Drosophila melanogaster Ppat-Dpck – Bifunctional phosphopantetheine adenylyltransferase - Dephospho-CoA kinase

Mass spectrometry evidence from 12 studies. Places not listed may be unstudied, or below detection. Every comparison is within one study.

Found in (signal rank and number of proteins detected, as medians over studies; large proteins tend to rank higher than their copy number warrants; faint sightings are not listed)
  midgut — rank 720 of 1900 (2 studies, 400 to 1100)
  prepupa — rank 1500 of 6900 (1 study)
  larva — rank 1400 of 5100 (2 studies, 1300 to 1500)
  S2R+ cells — rank 1500 of 4200 (1 study)
  whole body — rank 1600 of 4900 (2 studies, 1400 to 1800)
  head — rank 1700 of 5300 (3 studies, 1600 to 1900)
  flight muscle — rank 1500 of 2200 (1 study)

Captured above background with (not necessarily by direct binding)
  NeutrAvidin pull-downs of biotinylated proteins from fat body of Drosophila melanogaster larvae 6 h after wing imaginal disc ablation | Golgi Mgat2-TurboID vs cytosolic V5-TurboID labeling | 2.1-fold (n=3)
  NeutrAvidin pull-downs of biotinylated proteins from fat body of Drosophila melanogaster larvae 0 h after wing imaginal disc ablation | Golgi Mgat2-TurboID vs cytosolic V5-TurboID labeling | 2.2-fold (n=3)
  immunoprecipitates from synaptosome preparations of adult Drosophila melanogaster heads | anti-BRP immunoprecipitation vs IgG control | 24-fold (n=4)